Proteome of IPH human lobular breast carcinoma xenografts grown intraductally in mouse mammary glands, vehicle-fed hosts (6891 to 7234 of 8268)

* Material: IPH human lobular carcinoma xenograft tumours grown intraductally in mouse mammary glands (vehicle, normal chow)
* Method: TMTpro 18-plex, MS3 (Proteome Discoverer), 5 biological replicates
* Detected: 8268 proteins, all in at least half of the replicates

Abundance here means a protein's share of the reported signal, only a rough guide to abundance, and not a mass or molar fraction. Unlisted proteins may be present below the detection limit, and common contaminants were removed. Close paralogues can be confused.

Gene,Protein,Organism,Abundance (ppm),Detected in
TIPIN,TIMELESS-interacting protein,Homo sapiens,13,5/5
ABCA1,Phospholipid-transporting ATPase ABCA1,Homo sapiens,13,5/5
WDR81,WD repeat-containing protein 81,Homo sapiens,13,5/5
Nradd,Death domain-containing membrane protein NRADD,Mus musculus,13,5/5
Mcu,"Calcium uniporter protein, mitochondrial",Mus musculus,13,5/5
Ank2,Ankyrin-2,Mus musculus,13,5/5
Bckdha,"2-oxoisovalerate dehydrogenase subunit alpha, mitochondrial",Mus musculus,13,5/5
MOCS2,Molybdopterin synthase catalytic subunit,Homo sapiens,13,5/5
Eppk1,Epiplakin,Mus musculus,13,5/5
GALC,Galactocerebrosidase,Homo sapiens,13,5/5
RFX1,MHC class II regulatory factor RFX1,Homo sapiens,13,5/5
TMEM259,Membralin,Homo sapiens,13,5/5
Ubqln4,Ubiquilin-4,Mus musculus,13,3/5
RPP30,Ribonuclease P protein subunit p30,Homo sapiens,13,5/5
Eif2b1,Translation initiation factor eIF2B subunit alpha,Mus musculus,13,3/5
BMP2K,BMP-2-inducible protein kinase,Homo sapiens,13,5/5
PPHLN1,Periphilin-1,Homo sapiens,13,5/5
VAV3,Guanine nucleotide exchange factor VAV3,Homo sapiens,13,5/5
Mmut,"Methylmalonyl-CoA mutase, mitochondrial",Mus musculus,13,3/5
UTP3,Something about silencing protein 10,Homo sapiens,13,3/5
MRPL13,Large ribosomal subunit protein uL13m,Homo sapiens,13,5/5
LYSMD3,LysM and putative peptidoglycan-binding domain-containing protein 3,Homo sapiens,13,5/5
Sec23b,Protein transport protein Sec23B,Mus musculus,13,3/5
SERPINC1,Antithrombin-III,Homo sapiens,13,3/5
EIF2AK3,Eukaryotic translation initiation factor 2-alpha kinase 3,Homo sapiens,13,3/5
Gcc2,GRIP and coiled-coil domain-containing protein 2,Mus musculus,13,5/5
PCBD1,Pterin-4-alpha-carbinolamine dehydratase,Homo sapiens,13,5/5
GGT7,Glutathione hydrolase 7,Homo sapiens,13,5/5
TRAFD1,TRAF-type zinc finger domain-containing protein 1,Homo sapiens,13,3/5
Rin3,Ras and Rab interactor 3,Mus musculus,13,3/5
MICU1,"Calcium uptake protein 1, mitochondrial",Homo sapiens,13,5/5
CGGBP1,CGG triplet repeat-binding protein 1,Homo sapiens,13,4/5
EHMT2,Histone-lysine N-methyltransferase EHMT2,Homo sapiens,13,5/5
Cert1,Ceramide transfer protein,Mus musculus,13,5/5
Plekhm1,Pleckstrin homology domain-containing family M member 1,Mus musculus,13,3/5
Tsg101,Tumor susceptibility gene 101 protein,Mus musculus,13,5/5
Tapbp,Tapasin,Mus musculus,13,5/5
PI4K2B,Phosphatidylinositol 4-kinase type 2-beta,Homo sapiens,13,5/5
CRK,Adapter molecule crk,Homo sapiens,13,5/5
Mavs,Mitochondrial antiviral-signaling protein,Mus musculus,13,5/5
CSNK1G1,Casein kinase I isoform gamma-1,Homo sapiens,13,3/5
C8a,Complement component C8 alpha chain,Mus musculus,13,4/5
Myo9b,Unconventional myosin-IXb,Mus musculus,13,5/5
Commd9,COMM domain-containing protein 9,Mus musculus,13,3/5
H2BC20P,Putative histone H2B type 2-C,Homo sapiens,13,5/5
WASH2P,WAS protein family homolog 2,Homo sapiens,13,5/5
RBM45,RNA-binding protein 45,Homo sapiens,13,3/5
RFFL,E3 ubiquitin-protein ligase rififylin,Homo sapiens,13,5/5
Ccar2,Cell cycle and apoptosis regulator protein 2,Mus musculus,13,3/5
Arpin,Arpin,Mus musculus,13,5/5
VGLL4,Transcription cofactor vestigial-like protein 4,Homo sapiens,13,5/5
Optn,Optineurin,Mus musculus,13,5/5
AK6,Adenylate kinase isoenzyme 6,Homo sapiens,13,5/5
Nudt21,Cleavage and polyadenylation specificity factor subunit 5,Mus musculus,13,5/5
Mtrfr,Mitochondrial translation release factor in rescue,Mus musculus,13,5/5
Tle5,TLE family member 5,Mus musculus,13,5/5
Elavl1,ELAV-like protein 1,Mus musculus,13,5/5
Chp1,Calcineurin B homologous protein 1,Mus musculus,13,5/5
Rbm47,RNA-binding protein 47,Mus musculus,13,3/5
SMPD1,Sphingomyelin phosphodiesterase,Homo sapiens,13,3/5
Usp25,Ubiquitin carboxyl-terminal hydrolase 25,Mus musculus,13,5/5
Scarb1,Scavenger receptor class B member 1,Mus musculus,13,5/5
GTF2F2,General transcription factor IIF subunit 2,Homo sapiens,13,5/5
Trdn,Triadin,Mus musculus,13,5/5
PRR36,Proline-rich protein 36,Homo sapiens,13,5/5
Aup1,Lipid droplet-regulating VLDL assembly factor AUP1,Mus musculus,13,5/5
IFT70A,Intraflagellar transport protein 70A,Homo sapiens,13,5/5
Lgals12,Galectin-12,Mus musculus,13,5/5
SMARCAL1,SWI/SNF-related matrix-associated actin-dependent regulator of chromatin subfamily A-like protein 1,Homo sapiens,13,5/5
Icam2,Intercellular adhesion molecule 2,Mus musculus,13,5/5
Wdr37,WD repeat-containing protein 37,Mus musculus,13,3/5
SYF2,Pre-mRNA-splicing factor SYF2,Homo sapiens,13,5/5
Pbdc1,Protein PBDC1,Mus musculus,12,5/5
Dclk1,Serine/threonine-protein kinase DCLK1,Mus musculus,12,3/5
Enoph1,Enolase-phosphatase E1,Mus musculus,12,5/5
GNB1L,Guanine nucleotide-binding protein subunit beta-like protein 1,Homo sapiens,12,5/5
SMCO3,Single-pass membrane and coiled-coil domain-containing protein 3,Homo sapiens,12,5/5
Rab19,Ras-related protein Rab-19,Mus musculus,12,5/5
Akr7a2,Aflatoxin B1 aldehyde reductase member 2,Mus musculus,12,5/5
B3GLCT,"Beta-1,3-glucosyltransferase",Homo sapiens,12,5/5
Clpp,"ATP-dependent Clp protease proteolytic subunit, mitochondrial",Mus musculus,12,5/5
CYBRD1,Plasma membrane ascorbate-dependent reductase CYBRD1,Homo sapiens,12,5/5
Asap1,"Arf-GAP with SH3 domain, ANK repeat and PH domain-containing protein 1",Mus musculus,12,5/5
Afg3l2,Mitochondrial inner membrane m-AAA protease component AFG3L2,Mus musculus,12,5/5
PIK3C2B,Phosphatidylinositol 4-phosphate 3-kinase C2 domain-containing subunit beta,Homo sapiens,12,5/5
Zc3h4,Zinc finger CCCH domain-containing protein 4,Mus musculus,12,5/5
BET1L,BET1-like protein,Homo sapiens,12,5/5
FGFR4,Fibroblast growth factor receptor 4,Homo sapiens,12,5/5
TRIM26,Tripartite motif-containing protein 26,Homo sapiens,12,5/5
CHMP6,Charged multivesicular body protein 6,Homo sapiens,12,5/5
TAF11,Transcription initiation factor TFIID subunit 11,Homo sapiens,12,5/5
TFAP2B,Transcription factor AP-2-beta,Homo sapiens,12,5/5
PPP1R9B,Neurabin-2,Homo sapiens,12,5/5
Ruvbl2,RuvB-like 2,Mus musculus,12,3/5
Gopc,Golgi-associated PDZ and coiled-coil motif-containing protein,Mus musculus,12,3/5
MDP1,Magnesium-dependent phosphatase 1,Homo sapiens,12,5/5
Pla2g7,Platelet-activating factor acetylhydrolase,Mus musculus,12,5/5
VSNL1,Visinin-like protein 1,Homo sapiens,12,5/5
Dnajb12,DnaJ homolog subfamily B member 12,Mus musculus,12,5/5
SPG11,Spatacsin,Homo sapiens,12,5/5
Dpp9,Dipeptidyl peptidase 9,Mus musculus,12,3/5
Arhgap18,Rho GTPase-activating protein 18,Mus musculus,12,5/5
Pdgfra,Platelet-derived growth factor receptor alpha,Mus musculus,12,3/5
Tmed1,Transmembrane emp24 domain-containing protein 1,Mus musculus,12,5/5
Slc39a7,Zinc transporter SLC39A7,Mus musculus,12,5/5
Rae1,mRNA export factor,Mus musculus,12,3/5
CBX4,E3 SUMO-protein ligase CBX4,Homo sapiens,12,5/5
Erbin,Erbin,Mus musculus,12,5/5
Hexim1,Protein HEXIM1,Mus musculus,12,3/5
ZNF24,Zinc finger protein 24,Homo sapiens,12,5/5
Hnrnpul1,Heterogeneous nuclear ribonucleoprotein U-like protein 1,Mus musculus,12,5/5
Mtco2,Cytochrome c oxidase subunit 2,Mus musculus,12,5/5
Tbc1d9b,TBC1 domain family member 9B,Mus musculus,12,5/5
KIFBP,KIF-binding protein,Homo sapiens,12,5/5
Adat2,tRNA-specific adenosine deaminase 2,Mus musculus,12,5/5
Thtpa,Thiamine-triphosphatase,Mus musculus,12,5/5
MRPL19,Large ribosomal subunit protein bL19m,Homo sapiens,12,5/5
OPTN,Optineurin,Homo sapiens,12,5/5
AUH,"Methylglutaconyl-CoA hydratase, mitochondrial",Homo sapiens,12,5/5
Nrbf2,Nuclear receptor-binding factor 2,Mus musculus,12,5/5
Dnajb2,DnaJ homolog subfamily B member 2,Mus musculus,12,5/5
TUBB3,Tubulin beta-3 chain,Homo sapiens,12,5/5
NDUFA4,Cytochrome c oxidase subunit NDUFA4,Homo sapiens,12,5/5
Hdhd3,Haloacid dehalogenase-like hydrolase domain-containing protein 3,Mus musculus,12,5/5
RABGEF1,Rab5 GDP/GTP exchange factor,Homo sapiens,12,3/5
METTL16,RNA N(6)-adenosine-methyltransferase METTL16,Homo sapiens,12,3/5
Cand2,Cullin-associated NEDD8-dissociated protein 2,Mus musculus,12,5/5
MAN2A1,Alpha-mannosidase 2,Homo sapiens,12,5/5
NCAPH2,Condensin-2 complex subunit H2,Homo sapiens,12,5/5
PLEKHM2,Pleckstrin homology domain-containing family M member 2,Homo sapiens,12,5/5
TARBP2,RISC-loading complex subunit TARBP2,Homo sapiens,12,5/5
CRABP1,Cellular retinoic acid-binding protein 1,Homo sapiens,12,5/5
PPP1CB,Serine/threonine-protein phosphatase PP1-beta catalytic subunit,Homo sapiens,12,5/5
TSC2,Tuberin,Homo sapiens,12,5/5
ALDH1A3,Retinaldehyde dehydrogenase 3,Homo sapiens,12,5/5
Vwa8,von Willebrand factor A domain-containing protein 8,Mus musculus,12,5/5
ARMCX2,Armadillo repeat-containing X-linked protein 2,Homo sapiens,12,5/5
USP34,Ubiquitin carboxyl-terminal hydrolase 34,Homo sapiens,12,5/5
Pus7,Pseudouridylate synthase 7 homolog,Mus musculus,12,5/5
Prcp,Lysosomal Pro-X carboxypeptidase,Mus musculus,12,3/5
Rpa1,Replication protein A 70 kDa DNA-binding subunit,Mus musculus,12,3/5
Myoz1,Myozenin-1,Mus musculus,12,5/5
Faf2,FAS-associated factor 2,Mus musculus,12,3/5
Itga11,Integrin alpha-11,Mus musculus,12,5/5
Syk,Tyrosine-protein kinase SYK,Mus musculus,12,5/5
CASP3,Caspase-3,Homo sapiens,12,5/5
MGMT,Methylated-DNA--protein-cysteine methyltransferase,Homo sapiens,12,5/5
WRNIP1,ATPase WRNIP1,Homo sapiens,12,5/5
Pfkfb1,"6-phosphofructo-2-kinase/fructose-2,6-bisphosphatase 1",Mus musculus,12,5/5
DMXL2,DmX-like protein 2,Homo sapiens,12,5/5
RAVER2,Ribonucleoprotein PTB-binding 2,Homo sapiens,12,5/5
Cfap418,Cilia- and flagella-associated protein 418,Mus musculus,12,5/5
Ces2e,Pyrethroid hydrolase Ces2e,Mus musculus,12,5/5
MBD1,Methyl-CpG-binding domain protein 1,Homo sapiens,12,5/5
ARHGEF7,Rho guanine nucleotide exchange factor 7,Homo sapiens,12,5/5
PLEKHG4,Puratrophin-1,Homo sapiens,12,5/5
LMBR1,Limb region 1 protein homolog,Homo sapiens,12,5/5
Akt1s1,Proline-rich AKT1 substrate 1,Mus musculus,12,3/5
Usp19,Ubiquitin carboxyl-terminal hydrolase 19,Mus musculus,12,3/5
BRD7,Bromodomain-containing protein 7,Homo sapiens,12,5/5
Reps2,RalBP1-associated Eps domain-containing protein 2,Mus musculus,12,5/5
RBBP9,Serine hydrolase RBBP9,Homo sapiens,12,3/5
Tmtc3,Protein O-mannosyl-transferase TMTC3,Mus musculus,12,5/5
SLC25A20,Mitochondrial carnitine/acylcarnitine carrier protein,Homo sapiens,12,4/5
DICER1,Endoribonuclease Dicer,Homo sapiens,12,5/5
Arl5a,ADP-ribosylation factor-like protein 5A,Mus musculus,12,5/5
Nos3,Nitric oxide synthase 3,Mus musculus,12,5/5
RDX,Radixin,Homo sapiens,12,5/5
USP19,Ubiquitin carboxyl-terminal hydrolase 19,Homo sapiens,12,5/5
OTUD6B,Deubiquitinase OTUD6B,Homo sapiens,12,5/5
Erap1,Endoplasmic reticulum aminopeptidase 1,Mus musculus,12,5/5
Suox,"Sulfite oxidase, mitochondrial",Mus musculus,12,5/5
L1CAM,Neural cell adhesion molecule L1,Homo sapiens,12,3/5
GNB4,Guanine nucleotide-binding protein subunit beta-4,Homo sapiens,12,5/5
TTC17,Tetratricopeptide repeat protein 17,Homo sapiens,12,5/5
Rimoc1,RAB7A-interacting MON1-CCZ1 complex subunit 1,Mus musculus,12,3/5
B4GAT1,"Beta-1,4-glucuronyltransferase 1",Homo sapiens,11,5/5
Camlg,Guided entry of tail-anchored proteins factor CAMLG,Mus musculus,11,3/5
NFASC,Neurofascin,Homo sapiens,11,5/5
Sub1,Activated RNA polymerase II transcriptional coactivator p15,Mus musculus,11,5/5
Pcid2,PCI domain-containing protein 2,Mus musculus,11,5/5
SURF4,Surfeit locus protein 4,Homo sapiens,11,5/5
Luc7l3,Luc7-like protein 3,Mus musculus,11,5/5
GKAP1,G kinase-anchoring protein 1,Homo sapiens,11,3/5
DNAJC1,DnaJ homolog subfamily C member 1,Homo sapiens,11,3/5
Plekhm2,Pleckstrin homology domain-containing family M member 2,Mus musculus,11,5/5
Hacd2,Very-long-chain (3R)-3-hydroxyacyl-CoA dehydratase 2,Mus musculus,11,5/5
Sgcb,Beta-sarcoglycan,Mus musculus,11,5/5
Slc25a24,Mitochondrial adenyl nucleotide antiporter SLC25A24,Mus musculus,11,3/5
LIN52,Protein lin-52 homolog,Homo sapiens,11,5/5
ABCC6,ATP-binding cassette sub-family C member 6,Homo sapiens,11,5/5
COIL,Coilin,Homo sapiens,11,3/5
Atp5f1d,"ATP synthase F(1) complex subunit delta, mitochondrial",Mus musculus,11,5/5
Osmr,Oncostatin-M-specific receptor subunit beta,Mus musculus,11,5/5
Nenf,Neudesin,Mus musculus,11,5/5
Dis3,Exosome complex exonuclease RRP44,Mus musculus,11,5/5
TMEM106B,Transmembrane protein 106B,Homo sapiens,11,5/5
Uchl5,Ubiquitin carboxyl-terminal hydrolase isozyme L5,Mus musculus,11,3/5
L1cam,Neural cell adhesion molecule L1,Mus musculus,11,5/5
Nnmt,Nicotinamide N-methyltransferase,Mus musculus,11,5/5
ARMC9,LisH domain-containing protein ARMC9,Homo sapiens,11,5/5
TESC,Calcineurin B homologous protein 3,Homo sapiens,11,5/5
Esyt2,Extended synaptotagmin-2,Mus musculus,11,3/5
CTSZ,Cathepsin Z,Homo sapiens,11,5/5
LMBRD1,Lysosomal cobalamin transport escort protein LMBD1,Homo sapiens,11,5/5
CAPN13,Calpain-13,Homo sapiens,11,5/5
Ccdc137,Coiled-coil domain-containing protein 137,Mus musculus,11,5/5
CENPS,Centromere protein S,Homo sapiens,11,5/5
Enpp2,Autotaxin,Mus musculus,11,5/5
PPP1R18,Phostensin,Homo sapiens,11,5/5
CERT1,Ceramide transfer protein,Homo sapiens,11,5/5
TADA3,Transcriptional adapter 3,Homo sapiens,11,3/5
Pde3b,"cGMP-inhibited 3',5'-cyclic phosphodiesterase 3B",Mus musculus,11,5/5
PLXND1,Plexin-D1,Homo sapiens,11,5/5
C2orf69,Mitochondrial protein C2orf69,Homo sapiens,11,5/5
Bmp2k,BMP-2-inducible protein kinase,Mus musculus,11,5/5
SCML2,Sex comb on midleg-like protein 2,Homo sapiens,11,5/5
TUSC1,Tumor suppressor candidate gene 1 protein,Homo sapiens,11,5/5
SEC61A1,Protein transport protein Sec61 subunit alpha isoform 1,Homo sapiens,11,5/5
Dpysl4,Dihydropyrimidinase-related protein 4,Mus musculus,11,5/5
Gcsh,"Glycine cleavage system H protein, mitochondrial",Mus musculus,11,5/5
MAT2A,S-adenosylmethionine synthase isoform type-2,Homo sapiens,11,5/5
ZFP91,E3 ubiquitin-protein ligase ZFP91,Homo sapiens,11,5/5
POP4,Ribonuclease P protein subunit p29,Homo sapiens,11,5/5
H2-Ab1,"H-2 class II histocompatibility antigen, A-Q beta chain",Mus musculus,11,5/5
MAP2,Microtubule-associated protein 2,Homo sapiens,11,5/5
GNAI3,Guanine nucleotide-binding protein G(i) subunit alpha-3,Homo sapiens,11,5/5
Mvk,Mevalonate kinase,Mus musculus,11,3/5
SLC8A2,Sodium/calcium exchanger 2,Homo sapiens,11,5/5
EFCAB14,EF-hand calcium-binding domain-containing protein 14,Homo sapiens,11,5/5
Ngp,Neutrophilic granule protein,Mus musculus,11,5/5
PDPR,"Pyruvate dehydrogenase phosphatase regulatory subunit, mitochondrial",Homo sapiens,11,5/5
Gdap1,Ganglioside-induced differentiation-associated protein 1,Mus musculus,11,5/5
Pglyrp2,N-acetylmuramoyl-L-alanine amidase,Mus musculus,11,5/5
ISY1,Pre-mRNA-splicing factor ISY1 homolog,Homo sapiens,11,5/5
Hacd3,Very-long-chain (3R)-3-hydroxyacyl-CoA dehydratase 3,Mus musculus,11,5/5
LENG9,Leukocyte receptor cluster member 9,Homo sapiens,11,5/5
NAALADL2,Inactive N-acetylated-alpha-linked acidic dipeptidase-like protein 2,Homo sapiens,11,5/5
Coa7,Cytochrome c oxidase assembly factor 7,Mus musculus,11,5/5
TTN,Titin,Homo sapiens,11,3/5
Mlycd,"Malonyl-CoA decarboxylase, mitochondrial",Mus musculus,11,5/5
Casp3,Caspase-3,Mus musculus,11,5/5
PIP4K2C,Phosphatidylinositol 5-phosphate 4-kinase type-2 gamma,Homo sapiens,11,5/5
Lmbrd1,Lysosomal cobalamin transport escort protein LMBD1,Mus musculus,11,5/5
Camk1,Calcium/calmodulin-dependent protein kinase type 1,Mus musculus,11,5/5
Tmem38b,Trimeric intracellular cation channel type B,Mus musculus,11,5/5
MPDZ,Multiple PDZ domain protein,Homo sapiens,11,3/5
Slc27a4,Long-chain fatty acid transport protein 4,Mus musculus,11,3/5
BLOC1S2,Biogenesis of lysosome-related organelles complex 1 subunit 2,Homo sapiens,11,5/5
CACNB3,Voltage-dependent L-type calcium channel subunit beta-3,Homo sapiens,11,3/5
ITPK1,Inositol-tetrakisphosphate 1-kinase,Homo sapiens,11,5/5
Adi1,Acireductone dioxygenase,Mus musculus,11,5/5
UBE3B,Ubiquitin-protein ligase E3B,Homo sapiens,11,5/5
Abcc3,ATP-binding cassette sub-family C member 3,Mus musculus,11,3/5
UBTD2,Ubiquitin domain-containing protein 2,Homo sapiens,11,5/5
MTSS1,Protein MTSS 1,Homo sapiens,11,5/5
NDRG2,Protein NDRG2,Homo sapiens,11,5/5
Sorbs3,Vinexin,Mus musculus,11,5/5
Tmem245,Transmembrane protein 245,Mus musculus,11,3/5
AIDA,"Axin interactor, dorsalization-associated protein",Homo sapiens,11,5/5
OCC1,Overexpressed in colon carcinoma 1 protein,Homo sapiens,11,5/5
RNGTT,mRNA-capping enzyme,Homo sapiens,11,5/5
RPL3,Large ribosomal subunit protein uL3,Homo sapiens,11,5/5
Nsf,Vesicle-fusing ATPase,Mus musculus,11,5/5
CCDC117,Coiled-coil domain-containing protein 117,Homo sapiens,11,5/5
Klhl41,Kelch-like protein 41,Mus musculus,11,5/5
COX15,Heme A synthase COX15,Homo sapiens,11,3/5
Xrcc5,X-ray repair cross-complementing protein 5,Mus musculus,11,3/5
Aldh18a1,Delta-1-pyrroline-5-carboxylate synthase,Mus musculus,11,5/5
Mrps26,Small ribosomal subunit protein mS26,Mus musculus,11,5/5
DENND1A,DENN domain-containing protein 1A,Homo sapiens,11,5/5
CSNK1E,Casein kinase I isoform epsilon,Homo sapiens,11,5/5
IGF1R,Insulin-like growth factor 1 receptor,Homo sapiens,11,5/5
Aldh1a3,Retinaldehyde dehydrogenase 3,Mus musculus,11,5/5
Mmab,Corrinoid adenosyltransferase MMAB,Mus musculus,11,5/5
HLA-DQB1,"HLA class II histocompatibility antigen, DQ beta 1 chain",Homo sapiens,11,5/5
CILP,Cartilage intermediate layer protein 1,Homo sapiens,11,3/5
TSEN2,tRNA-splicing endonuclease subunit Sen2,Homo sapiens,11,5/5
Cmpk2,"UMP-CMP kinase 2, mitochondrial",Mus musculus,11,5/5
OSBPL11,Oxysterol-binding protein-related protein 11,Homo sapiens,11,3/5
Oas1a,2'-5'-oligoadenylate synthase 1A,Mus musculus,11,5/5
Abcb1a,ATP-dependent translocase ABCB1,Mus musculus,11,5/5
Bin2,Bridging integrator 2,Mus musculus,11,5/5
Sh3pxd2b,SH3 and PX domain-containing protein 2B,Mus musculus,11,5/5
Sema4a,Semaphorin-4A,Mus musculus,11,3/5
PHYHD1,Phytanoyl-CoA dioxygenase domain-containing protein 1,Homo sapiens,10,5/5
PRPF39,Pre-mRNA-processing factor 39,Homo sapiens,10,5/5
SLC27A2,Long-chain fatty acid transport protein 2,Homo sapiens,10,5/5
Nr3c1,Glucocorticoid receptor,Mus musculus,10,5/5
CISD2,CDGSH iron-sulfur domain-containing protein 2,Homo sapiens,10,5/5
NEU3,Sialidase-3,Homo sapiens,10,5/5
CELF2,CUGBP Elav-like family member 2,Homo sapiens,10,5/5
SPAST,Spastin,Homo sapiens,10,5/5
BRD8,Bromodomain-containing protein 8,Homo sapiens,10,5/5
NECTIN1,Nectin-1,Homo sapiens,10,5/5
Dpyd,Dihydropyrimidine dehydrogenase [NADP(+)],Mus musculus,10,3/5
Hdgfl3,Hepatoma-derived growth factor-related protein 3,Mus musculus,10,3/5
NUP42,Nucleoporin NUP42,Homo sapiens,10,5/5
Pter,N-acetyltaurine hydrolase,Mus musculus,10,4/5
Cpsf1,Cleavage and polyadenylation specificity factor subunit 1,Mus musculus,10,5/5
CYP1B1,Cytochrome P450 1B1,Homo sapiens,10,5/5
PHB1,Prohibitin 1,Homo sapiens,10,5/5
Cacybp,Calcyclin-binding protein,Mus musculus,10,5/5
NAPEPLD,N-acyl-phosphatidylethanolamine-hydrolyzing phospholipase D,Homo sapiens,10,3/5
TRIM27,Zinc finger protein RFP,Homo sapiens,10,5/5
Elp2,Elongator complex protein 2,Mus musculus,10,5/5
ANKRD30A,Ankyrin repeat domain-containing protein 30A,Homo sapiens,10,5/5
Gcc1,GRIP and coiled-coil domain-containing protein 1,Mus musculus,10,5/5
DACH1,Dachshund homolog 1,Homo sapiens,10,5/5
Rgl2,Ral guanine nucleotide dissociation stimulator-like 2,Mus musculus,10,5/5
Tnc,Tenascin,Mus musculus,10,5/5
MGST3,"Glutathione S-transferase 3, mitochondrial",Homo sapiens,10,5/5
NUDT4B,Diphosphoinositol polyphosphate phosphohydrolase NUDT4B,Homo sapiens,10,5/5
TAF9,Transcription initiation factor TFIID subunit 9,Homo sapiens,10,5/5
AFG2B,ATPase family gene 2 protein homolog B,Homo sapiens,10,5/5
PLXNB1,Plexin-B1,Homo sapiens,10,5/5
C6orf47,Uncharacterized protein C6orf47,Homo sapiens,10,3/5
Mtnd5,NADH-ubiquinone oxidoreductase chain 5,Mus musculus,10,5/5
PPP1R1B,Protein phosphatase 1 regulatory subunit 1B,Homo sapiens,10,5/5
Vps35l,VPS35 endosomal protein-sorting factor-like,Mus musculus,10,3/5
TBCEL,Tubulin-specific chaperone cofactor E-like protein,Homo sapiens,10,3/5
Aarsd1,Alanyl-tRNA editing protein Aarsd1,Mus musculus,10,5/5
Pds5b,Sister chromatid cohesion protein PDS5 homolog B,Mus musculus,10,5/5
CCT6B,T-complex protein 1 subunit zeta-2,Homo sapiens,10,3/5
TAF2,Transcription initiation factor TFIID subunit 2,Homo sapiens,10,3/5
FGFR2,Fibroblast growth factor receptor 2,Homo sapiens,10,5/5
ARID4A,AT-rich interactive domain-containing protein 4A,Homo sapiens,10,5/5
Ptpn1,Tyrosine-protein phosphatase non-receptor type 1,Mus musculus,10,3/5
ANKMY2,Ankyrin repeat and MYND domain-containing protein 2,Homo sapiens,10,5/5
Unc119,Protein unc-119 homolog A,Mus musculus,10,5/5
Acot4,Peroxisomal succinyl-coenzyme A thioesterase,Mus musculus,10,5/5
Hars2,"Histidine--tRNA ligase, mitochondrial",Mus musculus,10,5/5
LIN7A,Protein lin-7 homolog A,Homo sapiens,10,3/5
AP4E1,AP-4 complex subunit epsilon-1,Homo sapiens,10,5/5
RB1,Retinoblastoma-associated protein,Homo sapiens,10,3/5
Mrps27,Small ribosomal subunit protein mS27,Mus musculus,10,5/5
Sik2,Serine/threonine-protein kinase SIK2,Mus musculus,10,5/5
Necap2,Adaptin ear-binding coat-associated protein 2,Mus musculus,10,5/5
LPP,Lipoma-preferred partner,Homo sapiens,10,5/5
ATPAF1,ATP synthase mitochondrial F1 complex assembly factor 1,Homo sapiens,9.9,5/5
Coasy,Bifunctional coenzyme A synthase,Mus musculus,9.9,3/5
MTURN,Maturin,Homo sapiens,9.9,5/5
MAP3K1,Mitogen-activated protein kinase kinase kinase 1,Homo sapiens,9.9,3/5
Eloa,Elongin-A,Mus musculus,9.9,3/5